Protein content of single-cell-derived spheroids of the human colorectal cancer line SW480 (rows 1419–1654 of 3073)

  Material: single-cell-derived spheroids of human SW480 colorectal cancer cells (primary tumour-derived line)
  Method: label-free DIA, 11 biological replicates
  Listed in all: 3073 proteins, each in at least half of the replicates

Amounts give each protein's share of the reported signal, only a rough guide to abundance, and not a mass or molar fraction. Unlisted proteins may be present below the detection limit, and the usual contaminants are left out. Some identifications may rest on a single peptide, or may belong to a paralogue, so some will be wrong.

Ribonuclease H2 subunit A (RNASEH2A): 78 ppm; Acireductone dioxygenase (ADI1): 78 ppm; Small ribosomal subunit protein uS14m (MRPS14): 78 ppm; Serine/threonine-protein phosphatase 2A 56 kDa regulatory subunit epsilon isoform (PPP2R5E): 78 ppm; Dynactin subunit 4 (DCTN4): 78 ppm; tRNA (adenine(58)-N(1))-methyltransferase non-catalytic subunit TRM6 (TRMT6): 78 ppm; AP-2 complex subunit mu (AP2M1): 78 ppm; Large ribosomal subunit protein mL39 (MRPL39): 77 ppm; FAS-associated death domain protein (FADD): 77 ppm; Probable ATP-dependent RNA helicase DDX46 (DDX46): 77 ppm; RNA polymerase II-associated protein 3 (RPAP3): 77 ppm; Signal recognition particle subunit SRP68 (SRP68): 77 ppm; Aldehyde oxidase (AOX1): 77 ppm; Kinesin-like protein KIF2A (KIF2A): 77 ppm.
NADH dehydrogenase [ubiquinone] 1 beta subcomplex subunit 11, mitochondrial (NDUFB11): 77 ppm; Tyrosine-protein phosphatase non-receptor type 11 (PTPN11): 77 ppm; CD99 antigen (CD99): 77 ppm; Peptidyl-prolyl cis-trans isomerase FKBP11 (FKBP11): 77 ppm; ATP-dependent RNA helicase DDX39A (DDX39A): 77 ppm; E3 ubiquitin-protein transferase MAEA (MAEA): 76 ppm; Acyl-protein thioesterase 1 (LYPLA1): 76 ppm; Vacuolar protein-sorting-associated protein 25 (VPS25): 76 ppm; Calcium homeostasis endoplasmic reticulum protein (CHERP): 76 ppm; 26S proteasome regulatory subunit 6B (PSMC4): 76 ppm; ATP-dependent RNA helicase DDX42 (DDX42): 76 ppm; Aldehyde dehydrogenase X, mitochondrial (ALDH1B1): 76 ppm; NADH dehydrogenase [ubiquinone] 1 beta subcomplex subunit 4 (NDUFB4): 76 ppm; Pyridoxal-dependent decarboxylase domain-containing protein 1 (PDXDC1): 76 ppm.
3-ketoacyl-CoA thiolase, mitochondrial (ACAA2): 76 ppm; Mitochondrial fission 1 protein (FIS1): 76 ppm; Isocitrate dehydrogenase [NAD] subunit beta, mitochondrial (IDH3B): 76 ppm; Signal transducing adapter molecule 1 (STAM): 76 ppm; Superkiller complex protein 8 (SKIC8): 76 ppm; Hexokinase-2 (HK2): 76 ppm; Small ribosomal subunit protein mS22 (MRPS22): 76 ppm; Monocarboxylate transporter 1 (SLC16A1): 75 ppm; Wolframin (WFS1): 75 ppm; Small ribosomal subunit protein mS40 (MRPS18B): 75 ppm; Clathrin light chain B (CLTB): 75 ppm; Glycylpeptide N-tetradecanoyltransferase 1 (NMT1): 75 ppm; Ubiquilin-2 (UBQLN2): 75 ppm; Neuroblast differentiation-associated protein AHNAK (AHNAK): 75 ppm.
RNA polymerase II-associated factor 1 homolog (PAF1): 75 ppm; Leupaxin (LPXN): 75 ppm; Developmentally-regulated GTP-binding protein 1 (DRG1): 75 ppm; Hydroxyacyl-coenzyme A dehydrogenase, mitochondrial (HADH): 75 ppm; Haloacid dehalogenase-like hydrolase domain-containing 5 (HDHD5): 75 ppm; Cysteine and glycine-rich protein 2 (CSRP2): 74 ppm; L-aminoadipate-semialdehyde dehydrogenase-phosphopantetheinyl transferase (AASDHPPT): 74 ppm; Caldesmon (CALD1): 74 ppm; Microtubule-associated protein 1B (MAP1B): 74 ppm; ADP-ribose glycohydrolase MACROD1 (MACROD1): 74 ppm; N-acetylneuraminate-9-phosphate synthase (NANS): 74 ppm; CDK5 regulatory subunit-associated protein 3 (CDK5RAP3): 74 ppm; DNA-directed RNA polymerases I and III subunit RPAC1 (POLR1C): 74 ppm; DNA polymerase alpha subunit B (POLA2): 74 ppm.
5'-deoxynucleotidase HDDC2 (HDDC2): 74 ppm; DNA mismatch repair protein Msh2 (MSH2): 74 ppm; BOS complex subunit NCLN (NCLN): 74 ppm; Synaptojanin-2-binding protein (SYNJ2BP): 74 ppm; Oxysterol-binding protein-related protein 3 (OSBPL3): 74 ppm; DNA-directed RNA polymerases I and III subunit RPAC2 (POLR1D): 74 ppm; SR-related and CTD-associated factor 4 (SCAF4): 74 ppm; E3 ubiquitin/ISG15 ligase TRIM25 (TRIM25): 73 ppm; Cyclin-dependent kinases regulatory subunit 2 (CKS2): 73 ppm; DnaJ homolog subfamily C member 8 (DNAJC8): 73 ppm; Peptidyl-prolyl cis-trans isomerase F, mitochondrial (PPIF): 73 ppm; Adapter molecule crk (CRK): 73 ppm; Synaptotagmin-13 (SYT13): 73 ppm; Lanosterol synthase (LSS): 73 ppm.
Charged multivesicular body protein 1a (CHMP1A): 72 ppm; Thiol S-methyltransferase TMT1B (TMT1B): 72 ppm; Apoptosis regulator BAX (BAX): 72 ppm; Vesicle-fusing ATPase (NSF): 72 ppm; Mitogen-activated protein kinase 3 (MAPK3): 72 ppm; Copper chaperone for superoxide dismutase (CCS): 72 ppm; Importin-4 (IPO4): 72 ppm; Argininosuccinate synthase (ASS1): 71 ppm; Alpha-ketoglutarate-dependent dioxygenase FTO (FTO): 71 ppm; SWI/SNF complex subunit SMARCC2 (SMARCC2): 71 ppm; Calpastatin (CAST): 71 ppm; Mitochondrial import inner membrane translocase subunit Tim23 (TIMM23/TIMM23B): 71 ppm; c-Myc-binding protein (MYCBP): 71 ppm; Hsp70-binding protein 1 (HSPBP1): 71 ppm.
Myeloid leukemia factor 2 (MLF2): 71 ppm; Peptidyl-prolyl cis-trans isomerase E (PPIE): 70 ppm; Xaa-Pro aminopeptidase 1 (XPNPEP1): 70 ppm; Proteasome inhibitor PI31 subunit (PSMF1): 70 ppm; Unconventional myosin-XVIIIa (MYO18A): 70 ppm; Myb-binding protein 1A (MYBBP1A): 70 ppm; Dihydrofolate reductase (DHFR): 70 ppm; Ubiquitin recognition factor in ER-associated degradation protein 1 (UFD1): 70 ppm; Heme-binding protein 1 (HEBP1): 70 ppm; Aminopeptidase B (RNPEP): 70 ppm; Cytoplasmic dynein 1 light intermediate chain 2 (DYNC1LI2): 70 ppm; U3 small nucleolar RNA-associated protein 14 homolog A (UTP14A): 70 ppm; Ubiquitin-conjugating enzyme E2 D2 (UBE2D2): 70 ppm; Proteasome assembly chaperone 1 (PSMG1): 70 ppm.
Serine/threonine-protein kinase OSR1 (OXSR1): 70 ppm; Anamorsin (CIAPIN1): 70 ppm; Beta-2-syntrophin (SNTB2): 69 ppm; Myeloid-derived growth factor (MYDGF): 69 ppm; Isoamyl acetate-hydrolyzing esterase 1 homolog (IAH1): 69 ppm; EH domain-containing protein 1 (EHD1): 69 ppm; Ras-related protein Rab-18 (RAB18): 69 ppm; Small ribosomal subunit protein mS23 (MRPS23): 69 ppm; Liprin-beta-1 (PPFIBP1): 69 ppm; Eukaryotic translation initiation factor 3 subunit H (EIF3H): 69 ppm; Oxygen-dependent coproporphyrinogen-III oxidase, mitochondrial (CPOX): 69 ppm; Uridine 5'-monophosphate synthase (UMPS): 69 ppm; Sulfhydryl oxidase 2 (QSOX2): 69 ppm; DDRGK domain-containing protein 1 (DDRGK1): 68 ppm.
FAS-associated factor 2 (FAF2): 68 ppm; HEAT repeat-containing protein 1 (HEATR1): 68 ppm; Histone deacetylase complex subunit SAP18 (SAP18): 68 ppm; Guanidino acid hydrolase, mitochondrial (AGMAT): 68 ppm; Insulin-like growth factor 2 mRNA-binding protein 3 (IGF2BP3): 68 ppm; Protein VAC14 homolog (VAC14): 68 ppm; Kinesin light chain 4 (KLC4): 68 ppm; F-box-like/WD repeat-containing protein TBL1XR1 (TBL1XR1): 68 ppm; Protein flightless-1 homolog (FLII): 68 ppm; COP9 signalosome complex subunit 6 (COPS6): 68 ppm; WASH complex subunit 4 (WASHC4): 68 ppm; Mitogen-activated protein kinase 14 (MAPK14): 68 ppm; Stromal interaction molecule 1 (STIM1): 68 ppm; Major vault protein (MVP): 68 ppm.
Protein lin-7 homolog C (LIN7C): 68 ppm; V-type proton ATPase subunit B, brain isoform (ATP6V1B2): 67 ppm; Transmembrane 9 superfamily member 3 (TM9SF3): 67 ppm; Phytanoyl-CoA hydroxylase-interacting protein-like (PHYHIPL): 67 ppm; Translin-associated protein X (TSNAX): 67 ppm; Core histone macro-H2A.2 (MACROH2A2): 67 ppm; Tumor susceptibility gene 101 protein (TSG101): 67 ppm; Protein phosphatase inhibitor 2 (PPP1R2): 67 ppm; UDP-glucose:glycoprotein glucosyltransferase 1 (UGGT1): 67 ppm; AP-2 complex subunit alpha-1 (AP2A1): 66 ppm; Guanine nucleotide-binding protein-like 3 (GNL3): 66 ppm; Optineurin (OPTN): 66 ppm; Elongation factor Ts, mitochondrial (TSFM): 66 ppm; Diphosphoinositol polyphosphate phosphohydrolase 2 (NUDT4): 66 ppm.
Transmembrane emp24 domain-containing protein 2 (TMED2): 66 ppm; Scaffold protein ILK (ILK): 66 ppm; Coactosin-like protein (COTL1): 66 ppm; Aldo-keto reductase family 1 member B1 (AKR1B1): 66 ppm; Gamma-enolase (ENO2): 66 ppm; Large ribosomal subunit protein mL50 (MRPL50): 66 ppm; Glia maturation factor beta (GMFB): 66 ppm; Histone acetyltransferase type B catalytic subunit (HAT1): 66 ppm; Serine/threonine-protein kinase 38-like (STK38L): 66 ppm; Protein PRRC1 (PRRC1): 66 ppm; DNA primase large subunit (PRIM2): 66 ppm; GRB10-interacting GYF protein 2 (GIGYF2): 65 ppm; Nucleolar and coiled-body phosphoprotein 1 (NOLC1): 65 ppm; Sorting nexin-9 (SNX9): 65 ppm.
Peptidyl-prolyl cis-trans isomerase NIMA-interacting 1 (PIN1): 65 ppm; Nuclear ubiquitous casein and cyclin-dependent kinase substrate 1 (NUCKS1): 65 ppm; Geranylgeranyl pyrophosphate synthase (GGPS1): 65 ppm; Protein diaphanous homolog 1 (DIAPH1): 65 ppm; Vesicle-trafficking protein SEC22b (SEC22B): 65 ppm; Kinectin (KTN1): 65 ppm; Epidermal growth factor receptor substrate 15-like 1 (EPS15L1): 65 ppm; Glycine cleavage system H protein, mitochondrial (GCSH): 65 ppm; Thymocyte nuclear protein 1 (THYN1): 65 ppm; Ubiquitin-like protein ISG15 (ISG15): 65 ppm; YTH domain-containing family protein 2 (YTHDF2): 65 ppm; Proteasome subunit beta type-3 (PSMB3): 65 ppm; Lon protease homolog, mitochondrial (LONP1): 65 ppm; Lysosomal acid glucosylceramidase (GBA1): 64 ppm.
Mitotic interactor and substrate of PLK1 (MISP): 64 ppm; Pyridoxal phosphate homeostasis protein (PLPBP): 64 ppm; Small ribosomal subunit protein uS2m (MRPS2): 64 ppm; Small acidic protein (SMAP): 64 ppm; Serine/threonine-protein phosphatase 6 regulatory subunit 3 (PPP6R3): 64 ppm; Aspartate--tRNA ligase, mitochondrial (DARS2): 64 ppm; Chromodomain-helicase-DNA-binding protein 4 (CHD4): 64 ppm; Glucosamine 6-phosphate N-acetyltransferase (GNPNAT1): 64 ppm; Cytochrome c1, heme protein, mitochondrial (CYC1): 64 ppm; Sulfide:quinone oxidoreductase, mitochondrial (SQOR): 64 ppm; Small ribosomal subunit protein mS29 (DAP3): 64 ppm; Large ribosomal subunit protein bL17m (MRPL17): 64 ppm; Cyclin-dependent kinases regulatory subunit 1 (CKS1B): 64 ppm; Chromosome alignment-maintaining phosphoprotein 1 (CHAMP1): 64 ppm.
Protein kinase C and casein kinase substrate in neurons protein 2 (PACSIN2): 64 ppm; Ribose-5-phosphate isomerase (RPIA): 64 ppm; Cystatin-C (CST3): 64 ppm; AP-1 complex subunit beta-1 (AP1B1): 64 ppm; Ras suppressor protein 1 (RSU1): 64 ppm; Calpain-2 catalytic subunit (CAPN2): 63 ppm; Twinfilin-2 (TWF2): 63 ppm; V-type proton ATPase subunit C 1 (ATP6V1C1): 63 ppm; Succinate dehydrogenase assembly factor 2, mitochondrial (SDHAF2): 63 ppm; Ubiquitin carboxyl-terminal hydrolase 39 (USP39): 63 ppm; E3 ubiquitin-protein ligase UBR4 (UBR4): 63 ppm; Serine/threonine-protein phosphatase 5 (PPP5C): 63 ppm; Erlin-2 (ERLIN2): 63 ppm; 5'(3')-deoxyribonucleotidase, cytosolic type (NT5C): 63 ppm.
Metaxin-2 (MTX2): 63 ppm; Actin-related protein 2/3 complex subunit 5 (ARPC5): 63 ppm; Large ribosomal subunit protein uL18m (MRPL18): 63 ppm; Ribonuclease H2 subunit B (RNASEH2B): 63 ppm; Protein HEXIM1 (HEXIM1): 62 ppm; DNA-directed RNA polymerases I, II, and III subunit RPABC5 (POLR2L): 62 ppm; Clathrin interactor 1 (CLINT1): 62 ppm; COP9 signalosome complex subunit 5 (COPS5): 62 ppm; Ras GTPase-activating-like protein IQGAP2 (IQGAP2): 62 ppm; Exosome complex component RRP41 (EXOSC4): 62 ppm; Alpha-soluble NSF attachment protein (NAPA): 62 ppm; Ubiquitin-conjugating enzyme E2 T (UBE2T): 62 ppm; Guanine nucleotide exchange factor MSS4 (RABIF): 62 ppm; Cullin-3 (CUL3): 62 ppm.
Phospholipase A-2-activating protein (PLAA): 62 ppm; Guanine nucleotide-binding protein G(i) subunit alpha-1 (GNAI1): 62 ppm; Spliceosome associated factor 3, U4/U6 recycling protein (SART3): 61 ppm; Integrin-linked kinase-associated serine/threonine phosphatase 2C (ILKAP): 61 ppm; Epidermal growth factor receptor kinase substrate 8-like protein 2 (EPS8L2): 61 ppm; AP-3 complex subunit beta-1 (AP3B1): 61 ppm; Sortilin (SORT1): 61 ppm; FUN14 domain-containing protein 2 (FUNDC2): 61 ppm; Protein SEC13 homolog (SEC13): 61 ppm; Aldehyde dehydrogenase family 16 member A1 (ALDH16A1): 61 ppm; Alpha-2-macroglobulin receptor-associated protein (LRPAP1): 61 ppm; Protein SON (SON): 61 ppm; Translation initiation factor eIF2 assembly protein (CDC123): 61 ppm; Ubiquitin-like-conjugating enzyme ATG3 (ATG3): 60 ppm.
Pyruvate dehydrogenase E1 component subunit alpha, somatic form, mitochondrial (PDHA1): 60 ppm; Hexokinase-1 (HK1): 60 ppm; Exosome complex component RRP42 (EXOSC7): 60 ppm; DNA-directed RNA polymerase II subunit RPB2 (POLR2B): 60 ppm; ATP-dependent clpX-like chaperone, mitochondrial (CLPX): 60 ppm; SWI/SNF-related matrix-associated actin-dependent regulator of chromatin subfamily E member 1 (SMARCE1): 60 ppm; Mitochondrial antiviral-signaling protein (MAVS): 60 ppm; Nucleolysin TIAR (TIAL1): 60 ppm; NADP-dependent malic enzyme (ME1): 60 ppm; Transcription elongation factor SPT6 (SUPT6H): 60 ppm; Frataxin, mitochondrial (FXN): 60 ppm; Cytoplasmic aconitate hydratase (ACO1): 59 ppm.